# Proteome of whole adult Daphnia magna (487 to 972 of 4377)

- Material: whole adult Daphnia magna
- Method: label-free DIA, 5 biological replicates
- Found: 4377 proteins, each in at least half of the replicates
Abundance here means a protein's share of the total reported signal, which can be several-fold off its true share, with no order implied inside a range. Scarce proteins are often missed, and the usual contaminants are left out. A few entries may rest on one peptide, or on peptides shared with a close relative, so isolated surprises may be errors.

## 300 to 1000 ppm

| gene | name |
| --- | --- |
| APZ42_008562 | T-complex protein 1 subunit theta |
| APZ42_013663 | Glucosylceramidase |
| APZ42_014654 | Peptidase S1 domain-containing protein |
| APZ42_015789 | Putative SEC14 protein 2 |
| APZ42_017147 | Uncharacterized protein |
| APZ42_017383 | Enoyl-CoA hydratase |
| APZ42_018777 | Glutamine gamma-glutamyltransferase K |
| APZ42_019484 | Retinol dehydrogenase 8 |
| APZ42_019997 | Glutathione S-transferase S1 |
| APZ42_020640 | Putative EH domain-containing protein 2 |
| APZ42_022449 | 3'(2'),5'-bisphosphate nucleotidase |
| APZ42_024553 | (S)-3-amino-2-methylpropionate transaminase |
| APZ42_028879 | Uncharacterized protein |
| APZ42_028940 | Lambda-crystallin |
| APZ42_032263 | Thioredoxin domain-containing protein 5 |
| APZ42_033976 | Carboxypeptidase B |

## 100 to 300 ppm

| symbol | protein |
| --- | --- |
| APZ42_001519 | Long-chain-fatty-acid--CoA ligase |
| APZ42_001998 | Putative Trifunctional enzyme subunit alpha |
| APZ42_002135 | HEAT shock 70 kDa protein cognate 5 |
| APZ42_002153 | Serine/threonine-protein phosphatase |
| APZ42_002570 | Putative Transgelin |
| APZ42_002661 | SWI/SNF-related matrix-associated actin-dependent regulator of chromatin subfamily D member |
| APZ42_002729 | DUF985 domain-containing protein |
| APZ42_002843 | Putative 6-phosphofructokinase |
| APZ42_003352 | Coactosin-like protein |
| APZ42_004016 | Aldehyde dehydrogenase family 7 member A1 |
| APZ42_004017 | Aldehyde dehydrogenase family 7 member A1 |
| APZ42_004238 | Peptidase S1 domain-containing protein |
| APZ42_004446 | Receptor expression-enhancing protein |
| APZ42_005737 | Uncharacterized protein |
| APZ42_007037 | Moesin/ezrin/radixin homolog 1 |
| APZ42_007219 | Putative Aldehyde dehydrogenase 7 family |
| APZ42_007247 | Uncharacterized protein |
| APZ42_008009 | Glyco_18 domain-containing protein |
| APZ42_008535 | Uncharacterized protein |
| APZ42_009585 | Vitellogenin domain-containing protein |
| APZ42_010847 | Endophilin-A |
| APZ42_010859 | Zinc carboxypeptidase A 1 |
| APZ42_010917 | Glutamyl-tRNA synthetase |
| APZ42_010943 | UTP--glucose-1-phosphate uridylyltransferase |
| APZ42_011064 | Ferric-chelate reductase 1 |
| APZ42_011069 | Serine/threonine-protein kinase receptor |
| APZ42_011071 | Chitin-binding type-2 domain-containing protein |
| APZ42_011198 | Putative Small proline-rich protein 3 |
| APZ42_011273 | Laminin subunit gamma-3 |
| APZ42_011274 | Quinone oxidoreductase PIG3 |
| APZ42_011415 | Arginase |
| APZ42_011511 | Ras-related protein Rab-2 |
| APZ42_011577 | Lectin, mannose-binding, 1 |
| APZ42_011608 | rRNA 2'-O-methyltransferase fibrillarin |
| APZ42_011609 | Coatomer subunit delta |
| APZ42_011610 | Glyoxalase I |
| APZ42_011644 | Cytochrome b-c1 complex subunit Rieske, mitochondrial |
| APZ42_011710 | Fructose-bisphosphatase |
| APZ42_011714 | Glutathione transferase |
| APZ42_011757 | Ubiquitin carboxyl-terminal hydrolase |
| APZ42_011767 | Sulfotransferase 6B1 |
| APZ42_011852 | Amphiphysin |
| APZ42_011884 | ALG-2 interacting protein X |
| APZ42_012129 | Importin-5 |
| APZ42_012152 | UPF0160 protein MYG1, mitochondrial |
| APZ42_012181 | MICOS complex subunit MIC13 |
| APZ42_012229 | Ras-related protein Rab-11A |
| APZ42_012329 | Uncharacterized protein |
| APZ42_012357 | UDP-N-acetylhexosamine pyrophosphorylase 1-like protein |
| APZ42_012378 | Acetyl-CoA acetyltransferase, cytosolic |
| APZ42_012421 | Uncharacterized protein |
| APZ42_012568 | Uncharacterized protein |
| APZ42_012615 | Ras GTP-binding protein Rho1 |
| APZ42_012653 | Uncharacterized protein |
| APZ42_012710 | Arp2/3 complex 34 kDa subunit |
| APZ42_012974 | Putative T-complex protein 1 subunit theta |
| APZ42_013012 | Proteasome subunit beta |
| APZ42_013123 | Vitellogenin domain-containing protein |
| APZ42_013208 | Peroxiredoxin-6 |
| APZ42_013309 | UV excision repair protein RAD23 |
| APZ42_013353 | Lamin-A |
| APZ42_013386 | Beta-hexosaminidase |
| APZ42_013391 | V-type proton ATPase subunit |
| APZ42_013455 | Succinate dehydrogenase [ubiquinone] iron-sulfur subunit, mitochondrial |
| APZ42_013547 | Sidoreflexin |
| APZ42_013548 | Calcyphosin protein |
| APZ42_013553 | Eukaryotic peptide chain release factor subunit 1 |
| APZ42_013587 | Trypsin-7 |
| APZ42_013590 | Maleylacetoacetate isomerase |
| APZ42_013661 | Serine hydroxymethyltransferase |
| APZ42_013793 | Nidogen-1 |
| APZ42_013994 | Ribonuclease UK114 |
| APZ42_013995 | Signal recognition particle 19 kDa protein |
| APZ42_014078 | Putative TBC1 domain family member 30 |
| APZ42_014108 | Allantoate amidinohydrolase |
| APZ42_014156 | Microtubule-associated protein futsch |
| APZ42_014158 | Eukaryotic translation initiation factor 4E-binding protein 2 |
| APZ42_014176 | Uncharacterized protein |
| APZ42_014290 | Tubulin alpha chain |
| APZ42_014593 | 1,5-anhydro-D-fructose reductase |
| APZ42_014872 | Endoplasmic reticulum aminopeptidase 1 |
| APZ42_014912 | PTN_MK_C domain-containing protein |
| APZ42_014943 | Bile acyl-CoA synthetase |
| APZ42_015039 | Coatomer subunit beta |
| APZ42_015041 | Xaa-Pro aminopeptidase 1 |
| APZ42_015044 | Peptidase C51 domain-containing protein |
| APZ42_015074 | Microtubule-actin cross-linking factor 1 |
| APZ42_015075 | Anion exchange protein |
| APZ42_015076 | C3 and PZP alpha-2-macroglobulin domain-containing protein |
| APZ42_015080 | Carbonic anhydrase |
| APZ42_015095 | Transmembrane protein 258 |
| APZ42_015115 | MOSC domain-containing protein |
| APZ42_015139 | Dipeptidyl peptidase 3 |
| APZ42_015176 | Barrier-to-autointegration factor |
| APZ42_015222 | N-myc downstream regulated |
| APZ42_015249 | Adenosine kinase |
| APZ42_015251 | DnaJ subfamily A member |
| APZ42_015252 | Transmembrane emp24 domain-containing protein eca |
| APZ42_015340 | Chitin-binding type-2 domain-containing protein |
| APZ42_015341 | Proteasome subunit alpha type |
| APZ42_015378 | Transmembrane emp24 domain-containing protein bai |
| APZ42_015422 | Serine hydroxymethyltransferase |
| APZ42_015456 | Zinc carboxypeptidase A 1 |
| APZ42_015494 | Dolichyl-diphosphooligosaccharide--protein glycotransferase |
| APZ42_015586 | Integrase_H2C2 domain-containing protein |
| APZ42_015611 | Kinesin costa-like protein |
| APZ42_015740 | Eukaryotic translation initiation factor 4H |
| APZ42_015782 | Long-chain-fatty-acid--CoA ligase ACSBG1 |
| APZ42_015785 | Alphabet |
| APZ42_015836 | UMP-CMP kinase |
| APZ42_015848 | Cral/trio domain-containing protein |
| APZ42_015880 | Uncharacterized protein |
| APZ42_015927 | MAM domain-containing protein |
| APZ42_015976 | 60S ribosomal protein L17 |
| APZ42_015981 | Ribose-phosphate pyrophosphokinase 1 |
| APZ42_016098 | Kinase c delta type |
| APZ42_016106 | Protein kinase domain-containing protein |
| APZ42_016143 | Growth and transformation-dependent protein |
| APZ42_016201 | Moesin/ezrin/radixin 1 |
| APZ42_016204 | Basement membrane-specific heparan sulfate proteoglycan core protein |
| APZ42_016254 | Laminin subunit beta-1 |
| APZ42_016292 | Eukaryotic translation initiation factor 3 subunit C |
| APZ42_016295 | Proteasome subunit alpha type |
| APZ42_016297 | PDZ and LIM domain protein |
| APZ42_016303 | PDZ and LIM domain 2-like protein |
| APZ42_016310 | Juvenile hormone epoxide hydrolase |
| APZ42_016346 | Cadherin-23 |
| APZ42_016396 | 3-hydroxyisobutyrate dehydrogenase |
| APZ42_016406 | Sulfotransferase 6B1 |
| APZ42_016439 | Pyruvate dehydrogenase E1 component subunit alpha |
| APZ42_016440 | Pyrroline-5-carboxylate reductase |
| APZ42_016485 | RNA helicase |
| APZ42_016582 | Eukaryotic translation initiation factor 3 subunit F |
| APZ42_016627 | Aluminum tubes protein |
| APZ42_016748 | Acyl carrier protein |
| APZ42_016754 | Ninjurin C |
| APZ42_016756 | D.coding region cloned by GAL4 enhancer trap line |
| APZ42_016801 | Tubulin beta chain |
| APZ42_016913 | Pentatricopeptide repeat-containing protein 2, mitochondrial |
| APZ42_017082 | Signal sequence receptor subunit gamma |
| APZ42_017155 | Vitelline membrane outer layer protein 1 |
| APZ42_017161 | Vitelline membrane outer layer protein 1 |
| APZ42_017212 | C1q domain-containing protein |
| APZ42_017259 | DUF4789 domain-containing protein |
| APZ42_017263 | Programmed cell death protein 4 |
| APZ42_017264 | Uncharacterized protein |
| APZ42_017322 | Calcyclin-binding protein |
| APZ42_017328 | Phosphoacetylglucosamine mutase |
| APZ42_017339 | 6-phosphogluconolactonase |
| APZ42_017386 | PPPDE domain-containing protein |
| APZ42_017516 | Phospholipase B-like |
| APZ42_017552 | Uncharacterized protein |
| APZ42_017557 | Uncharacterized protein |
| APZ42_017565 | Uncharacterized protein |
| APZ42_017596 | Isocitrate dehydrogenase |
| APZ42_017599 | Dolichyl-diphosphooligosaccharide--protein glycosyltransferase subunit 1 |
| APZ42_017605 | Complement C1q subcomponent subunit B-like protein |
| APZ42_017614 | Beta-glucuronidase |
| APZ42_017796 | Succinate--CoA ligase |
| APZ42_017798 | Long-chain specific acyl-CoA dehydrogenase, mitochondrial |
| APZ42_017800 | CDGSH iron-sulfur domain-containing protein 1 |
| APZ42_017863 | 60S ribosomal protein L38 |
| APZ42_017869 | Aminopeptidase NPEPL1 |
| APZ42_017923 | Proteasome subunit beta |
| APZ42_017992 | Secretory carrier-associated membrane protein |
| APZ42_017995 | Serine protease |
| APZ42_018031 | Alpha-amylase |
| APZ42_018067 | LRRCT domain-containing protein |
| APZ42_018090 | Multiplexin |
| APZ42_018111 | Proliferating cell nuclear antigen |
| APZ42_018232 | Aminopeptidase |
| APZ42_018286 | ZM domain-containing protein |
| APZ42_018342 | Uncharacterized protein |
| APZ42_018348 | Butyryl-CoA dehydrogenase |
| APZ42_018390 | Prohibitin |
| APZ42_018391 | Papilin |
| APZ42_018392 | Arginine N-methyltransferase 8 protein |
| APZ42_018443 | T-complex protein 1 subunit delta |
| APZ42_018563 | Aldo-keto reductase |
| APZ42_018609 | S-adenosylmethionine synthase |
| APZ42_018742 | Alanine--tRNA ligase |
| APZ42_018743 | Far upstream element-binding protein 1 |
| APZ42_018744 | ATP synthase subunit e, mitochondrial |
| APZ42_018780 | Glutamine synthetase |
| APZ42_018830 | DE-cadherin |
| APZ42_018841 | Chitin-binding type-2 domain-containing protein |
| APZ42_018911 | Clathrin heavy chain |
| APZ42_018965 | Enoyl-CoA hydratase domain-containing protein 2, mitochondrial |
| APZ42_018985 | Endoplasmic reticulum transmembrane protein |
| APZ42_019003 | Sulfide quinone reductase |
| APZ42_019056 | Peptidase S1 domain-containing protein |
| APZ42_019058 | Putative Stress-induced-phosphoprotein 1 |
| APZ42_019140 | Paxillin |
| APZ42_019229 | Methylcrotonoyl-CoA carboxylase subunit alpha, mitochondrial |
| APZ42_019258 | Counting factor associated protein D |
| APZ42_019374 | Fibronectin type-III domain-containing protein |
| APZ42_019390 | Diadenosine tetraphosphate synthetase |
| APZ42_019516 | Thioredoxin reductase 2, mitochondrial |
| APZ42_019564 | 40S ribosomal protein S17 |
| APZ42_019568 | Cytochrome b-c1 complex subunit 9 |
| APZ42_019724 | Serine/threonine-protein phosphatase |
| APZ42_019734 | Chymotrypsin elastase family member 2A |
| APZ42_019769 | Putative Peritrophic matrix protein |
| APZ42_019806 | Tyrosine--tRNA ligase |
| APZ42_019808 | Phosphatidylinositol transfer protein alpha |
| APZ42_019851 | Aldehyde dehydrogenase family 16 member A1 |
| APZ42_019995 | CUB domain-containing protein |
| APZ42_020000 | CUB domain-containing protein |
| APZ42_020050 | Phytanoyl-CoA dioxygenase |
| APZ42_020152 | 26S proteasome non-ATPase regulatory subunit 11 |
| APZ42_020164 | V-type proton ATPase subunit D |
| APZ42_020212 | ATP-binding cassette sub-family E member 1 |
| APZ42_020215 | Putative Eukaryotic translation initiation factor 4B |
| APZ42_020219 | Uncharacterized protein |
| APZ42_020226 | MICOS complex subunit |
| APZ42_020248 | Uncharacterized protein |
| APZ42_020279 | ATP-citrate synthase |
| APZ42_020403 | Acyl-protein thioesterase |
| APZ42_020412 | NADH dehydrogenase [ubiquinone] 1 alpha subcomplex subunit 12 |
| APZ42_020445 | Isocitrate dehydrogenase |
| APZ42_020450 | NADH dehydrogenase [ubiquinone] 1 beta subcomplex subunit 7 |
| APZ42_020492 | Tubulointerstitial nephritis antigen |
| APZ42_020708 | Glyoxalase domain-containing protein 4 |
| APZ42_020747 | CDV3 B protein |
| APZ42_020784 | Elongation factor Tu |
| APZ42_020786 | Cytoplasmatic actin |
| APZ42_020788 | AP complex subunit beta |
| APZ42_020798 | Lipocalin/cytosolic fatty-acid binding domain-containing protein |
| APZ42_020990 | High affinity nuclear juvenile hormone binding protein |
| APZ42_021037 | Malate dehydrogenase |
| APZ42_021088 | Uncharacterized protein |
| APZ42_021173 | Cuticle protein |
| APZ42_021232 | Neogenin |
| APZ42_021242 | Phosphotransferase |
| APZ42_021348 | Cuticular protein analogous to peritrophins 3-D |
| APZ42_021387 | alpha-glucosidase |
| APZ42_021539 | cAMP-dependent protein kinase type I regulatory subunit |
| APZ42_021540 | Calcium-binding mitochondrial carrier protein Aralar1 |
| APZ42_021633 | All-trans-retinol 13,14-reductase |
| APZ42_021634 | RNA-binding protein 1 |
| APZ42_021682 | EH domain-containing protein 2 |
| APZ42_021683 | Putative RNA-binding protein 1 |
| APZ42_021690 | Guanine nucleotide binding protein, q polypeptide |
| APZ42_021874 | Nuclear transport factor |
| APZ42_021907 | Guanine nucleotide binding protein, beta subunit |
| APZ42_022095 | Aminopeptidase |
| APZ42_022145 | Putative Transmembrane protein 214 |
| APZ42_022278 | Glutathione transferase |
| APZ42_022379 | GTP:AMP phosphotransferase, mitochondrial |
| APZ42_022450 | Electron transfer flavoprotein subunit beta |
| APZ42_022451 | Sodium/potassium-transporting ATPase subunit alpha |
| APZ42_022457 | Ufm1-specific protease 2 |
| APZ42_022504 | Di-domain hemoglobin |
| APZ42_022508 | Methyltransf_11 domain-containing protein |
| APZ42_022612 | 5'-nucleotidase |
| APZ42_022617 | Peroxisomal n1-acetyl-spermine/spermidine oxidase |
| APZ42_022678 | Eukaryotic translation initiation factor 3 subunit G |
| APZ42_022728 | 4-hydroxyphenylpyruvate dioxygenase |
| APZ42_022784 | Proteasome subunit alpha type |
| APZ42_022849 | Apoptosis-inducing factor 1 |
| APZ42_022851 | Serine/threonine-protein phosphatase |
| APZ42_022855 | Early endosome antigen 1-like protein |
| APZ42_022928 | Eukaryotic translation initiation factor 3 subunit I |
| APZ42_022975 | Glutathione S transferase D11 |
| APZ42_023119 | Putative Ccp84Ae |
| APZ42_023120 | Coatomer subunit alpha |
| APZ42_023212 | Niemann-Pick C1 protein |
| APZ42_023261 | small monomeric GTPase |
| APZ42_023360 | Simliar to lola-like protein |
| APZ42_023438 | Ubiquitin-conjugating enzyme E2 N |
| APZ42_023483 | Ribosomal protein L37 |
| APZ42_023527 | Uncharacterized protein |
| APZ42_023641 | Macrophage migration inhibitory factor protein |
| APZ42_023702 | Gal_mutarotas_2 domain-containing protein |
| APZ42_023706 | AMP deaminase |
| APZ42_023741 | Thrombospondin |
| APZ42_023794 | Putative Venom allergen |
| APZ42_023865 | Dihydrolipoamide acetyltransferase component of pyruvate dehydrogenase complex |
| APZ42_023869 | Acyl-CoA-binding domain-containing protein 7 |
| APZ42_023900 | Cathepsin C |
| APZ42_023913 | 5_nucleotid_C domain-containing protein |
| APZ42_024013 | Dehydrogenase/reductase SDR family member on chromosome X |
| APZ42_024146 | Glutaminyl-tRNA synthetase |
| APZ42_024153 | Succinate-semialdehyde dehydrogenase |
| APZ42_024164 | Carbonyl reductase |
| APZ42_024252 | CTP:phosphoethanolamine cytidylyltransferase |
| APZ42_024450 | 26S protease regulatory subunit 6A |
| APZ42_024488 | Profilin |
| APZ42_024491 | Propionyl-CoA carboxylase beta chain, mitochondrial |
| APZ42_024534 | 60S ribosomal protein L21 |
| APZ42_024537 | (S)-3-amino-2-methylpropionate transaminase |
| APZ42_024668 | Uncharacterized protein |
| APZ42_024804 | Putative Serine/arginine-rich splicing factor |
| APZ42_024847 | Uncharacterized protein |
| APZ42_024862 | Uncharacterized protein |
| APZ42_024865 | 3-hydroxyanthranilate 3,4-dioxygenase |
| APZ42_024904 | Importin-4 |
| APZ42_025127 | Vitellogenin-1 |
| APZ42_025174 | Citrate hydro-lyase |
| APZ42_025428 | SAM_Exu domain-containing protein |
| APZ42_025429 | Lysophosphatidic acid phosphatase type 6 |
| APZ42_025536 | TEP1 protein |
| APZ42_025631 | Putative Amphiphysin |
| APZ42_025749 | 60S ribosomal L39-like protein |
| APZ42_025851 | Homogentisate 1,2-dioxygenase |
| APZ42_025916 | Talin-1 |
| APZ42_025923 | Putative Lysosome-associated membrane glycoprotein 1 |
| APZ42_025987 | Multifunctional fusion protein |
| APZ42_026093 | Tubulin alpha chain |
| APZ42_026128 | Prefoldin subunit 1 |
| APZ42_026226 | PRA1 family protein |
| APZ42_026382 | Kynurenine--oxoglutarate transaminase 3 |
| APZ42_026413 | RNA polymerase II transcriptional coactivator |
| APZ42_026439 | Muscle M-line assembly protein unc-89 |
| APZ42_026541 | (S)-3-amino-2-methylpropionate transaminase |
| APZ42_026849 | Acyl-CoA dehydrogenase family member 9, mitochondrial |
| APZ42_026889 | Glutamine gamma-glutamyltransferase Z |
| APZ42_026943 | Aldehyde dehydrogenase (NAD(+)) |
| APZ42_026983 | Superoxide dismutase |
| APZ42_027032 | Putative LIM and SH3 domain protein Lasp |
| APZ42_027051 | Uncharacterized protein |
| APZ42_027073 | Glycine cleavage system H protein |
| APZ42_027184 | Protein LSM14 B |
| APZ42_027244 | Gamma-adducin |
| APZ42_027246 | Saccharopine dehydrogenase oxidoreductase |
| APZ42_027416 | 26S proteasome regulatory subunit RPN11 |
| APZ42_027417 | Estradiol 17-beta-dehydrogenase |
| APZ42_027426 | Thiopurine S-methyltransferase |
| APZ42_027627 | Titin |
| APZ42_027867 | Eukaryotic translation initiation factor 4C |
| APZ42_027868 | Importin subunit alpha |
| APZ42_028025 | Alanine--glyoxylate aminotransferase |
| APZ42_028062 | Lysine--tRNA ligase |
| APZ42_028069 | 26S proteasome regulatory subunit 7 |
| APZ42_028115 | Succinate--CoA ligase |
| APZ42_028140 | Dehydrogenase/reductase SDR family member 4 |
| APZ42_028157 | Calnexin |
| APZ42_028232 | Uroporphyrinogen decarboxylase |
| APZ42_028239 | Fascin |
| APZ42_028279 | Laminin subunit beta-1 |
| APZ42_028281 | Nucleolar protein 58 |
| APZ42_028324 | Glutamate--cysteine ligase |
| APZ42_028343 | Collagen alpha-2 chain |
| APZ42_028346 | Isocitrate dehydrogenase |
| APZ42_028384 | Importin subunit beta |
| APZ42_028389 | Cytochrome b5 |
| APZ42_028518 | Carboxylic ester hydrolase |
| APZ42_028567 | Glucosidase 2 subunit beta |
| APZ42_028588 | Cytokine receptor factor 3-like protein |
| APZ42_028630 | Proteasome subunit beta type-1 |
| APZ42_028673 | Lysosomal aspartic Protease |
| APZ42_028783 | Soldier-specific protein-1 |
| APZ42_028862 | Unconventional myosin-Ia |
| APZ42_028864 | Complex I-B15 |
| APZ42_028942 | Complex I-B12 |
| APZ42_028980 | Cystathionine beta-synthase |
| APZ42_029056 | Ubiquilin-2 |
| APZ42_029080 | Succinyl-CoA:3-ketoacid-coenzyme A transferase |
| APZ42_029134 | Heterogeneous nuclear ribonucleoprotein D |
| APZ42_029149 | Acylphosphatase-2 |
| APZ42_029201 | Putative Elongation factor 1-delta |
| APZ42_029202 | NADH dehydrogenase [ubiquinone] flavoprotein 1, mitochondrial |
| APZ42_029276 | Putative 9.2 kDa midgut protein |
| APZ42_029277 | Chloride intracellular channel exc-4 |
| APZ42_029278 | V-type proton ATPase subunit C |
| APZ42_029378 | Uncharacterized protein |
| APZ42_029406 | Cuticular protein 65Av |
| APZ42_029419 | Protein NipSnap |
| APZ42_029472 | Endocuticle structural glycoprotein SgAbd-1 |
| APZ42_029560 | Cell division control protein 42 homolog |
| APZ42_029563 | Endoplasmic reticulum resident protein |
| APZ42_029565 | Paramyosin |
| APZ42_030012 | Uncharacterized protein |
| APZ42_030042 | Serine/threonine-protein phosphatase 2A 65 kDa regulatory subunit A alpha |
| APZ42_030071 | Chorion peroxidase |
| APZ42_030257 | H/ACA ribonucleoprotein complex subunit |
| APZ42_030440 | Ras association domain-containing protein |
| APZ42_030472 | RNA helicase |
| APZ42_030552 | 60S ribosomal L3-like protein |
| APZ42_030555 | NADH dehydrogenase [ubiquinone] 1 beta subcomplex subunit 10 |
| APZ42_030563 | Protein transport protein SEC23 |
| APZ42_030618 | Hypoxia up-regulated protein 1 |
| APZ42_030783 | Hydroxysteroid dehydrogenase protein 2 |
| APZ42_030795 | Serine proteinase |
| APZ42_030837 | Inosine-5'-monophosphate dehydrogenase |
| APZ42_030838 | Isoleucyl-tRNA synthetase |
| APZ42_030929 | Beta-klotho |
| APZ42_030947 | Failed axon connections |
| APZ42_031041 | Peroxiredoxin 1 |
| APZ42_031077 | Nuclear pore complex Nup153-like protein |
| APZ42_031226 | Uncharacterized protein |
| APZ42_031388 | Glycogen [starch] synthase |
| APZ42_031391 | S-phase kinase-associated protein |
| APZ42_031427 | Phosphoenolpyruvate carboxykinase (GTP) |
| APZ42_031583 | Aldehyde dehydrogenase |
| APZ42_031668 | Glycogen synthase kinase-3 beta |
| APZ42_031745 | Uncharacterized protein |
| APZ42_031793 | C-1-tetrahydrofolate synthase, cytoplasmic |
| APZ42_031794 | Delta(24)-sterol reductase |
| APZ42_031983 | Uncharacterized protein |
| APZ42_032024 | 3'-phosphoadenosine-5'-phosphosulfate synthase |
| APZ42_032062 | Protein kinase domain-containing protein |
| APZ42_032063 | Smoothelin domain-containing protein |
| APZ42_032143 | Epidermal retinol dehydrogenase 2 |
| APZ42_032177 | Alpha-galactosidase |
| APZ42_032180 | Uncharacterized protein |
| APZ42_032223 | Uncharacterized protein |
| APZ42_032268 | Complex I-49kD |
| APZ42_032295 | Uncharacterized protein |
| APZ42_032404 | Eukaryotic translation initiation factor 3 subunit A |
| APZ42_032509 | Complex I-B17 |
| APZ42_032513 | Cysteinyl-tRNA synthetase |
| APZ42_032558 | Ras-interacting protein RIP3 |
| APZ42_032569 | Cuticular protein |
| APZ42_032631 | High mobility group protein DSP1 |
| APZ42_032822 | Atlastin |
| APZ42_032825 | NADH dehydrogenase (Ubiquinone) 13 kDa B subunit |
| APZ42_032905 | Phe-4-monooxygenase |
| APZ42_032932 | Protein Z-dependent protease inhibitor |
| APZ42_033002 | Calcium-activated chloride channel regulator 4, 30 kDa form |
| APZ42_033121 | Chorion peroxidase |
| APZ42_033131 | Putative Peroxinectin |
| APZ42_033251 | Endoglucanase |
| APZ42_033285 | Delta-Delta-dienoyl-CoA isomerase |
| APZ42_033286 | Protein transport protein Sec24C |
| APZ42_033385 | Juvenile hormone epoxide hydrolase |
| APZ42_033467 | Coatomer subunit gamma |
| APZ42_033468 | Leucyl-tRNA synthetase |
| APZ42_033549 | Sulfotransferase family cytosolic 1B member |
| APZ42_034042 | Superoxide dismutase |
| APZ42_034120 | Uncharacterized protein |
| APZ42_034121 | Lysosomal aspartic protease |
| APZ42_034169 | Peritrophin-44 |
| APZ42_034333 | Cytosolic non-specific dipeptidase |
| APZ42_034432 | V-type proton ATPase subunit a |
| APZ42_034434 | Putative Cuticular protein analogous to peritrophins 1-G |
| APZ42_034547 | ADP ribosylation factor protein |
| atp8 | ATP synthase protein 8 |
| dmag-Hb1 | 2-domain hemoglobin |
| dmag-Hb4 | 2-domain hemoglobin |
| EIF6 | Eukaryotic translation initiation factor 6 |
| EOG090X01FO | Coatomer subunit beta' |
| EOG090X01UY | Eukaryotic translation initiation factor 3 subunit B |
| EOG090X033I | CCT-alpha |
| EOG090X03U0 | T-complex protein 1 subunit eta |
| EOG090X04PU | Serine/threonine-protein phosphatase 2A 55 kDa regulatory subunit B |
| EOG090X05NZ | NADH dehydrogenase [ubiquinone] 1 alpha subcomplex subunit 10, mitochondrial |
| EOG090X06SH | Eukaryotic translation initiation factor 3 subunit H |
| EOG090X07N7 | GATOR complex protein SEC13 |
| EOG090X093U | EOG090X093U |
| EOG090X09LQ | Proteasome subunit alpha type |
| EOG090X0A33 | Ubiquitin carboxyl-terminal hydrolase |
| EOG090X0AH4 | Nuclear migration protein nudC |
| EOG090X0APE | EOG090X0APE |
| EOG090X0AUC | EOG090X0AUC |
| EOG090X0BWZ | Eukaryotic translation initiation factor 3 subunit K |
| EOG090X0BXY | NADH dehydrogenase [ubiquinone] iron-sulfur protein 3, mitochondrial |
| EOG090X0DWF | Signal peptidase complex catalytic subunit SEC11 |
| EOG090X0EJY | Rho GDP-dissociation inhibitor 3 |
| EOG090X0EPM | Translocon-associated protein subunit beta |
| EOG090X0F26 | MANF/CDNF-like protein |
| EOG090X0FA0 | Actin-related protein 2/3 complex subunit 4 |
| EOG090X0HBC | EOG090X0HBC |
| EOG090X0I8J | EOG090X0I8J |
| EOG090X0ILG | EOG090X0ILG |
| EOG090X0JDB | ATP synthase, delta subunit |
| EOG090X0KAT | Dolichyl-diphosphooligosaccharide--protein glycosyltransferase subunit DAD1 |
| EOG090X0L97 | EOG090X0L97 |
| EOG090X0NFO | Small nuclear ribonucleoprotein Sm D3 |
| Pgi | Glucose-6-phosphate isomerase |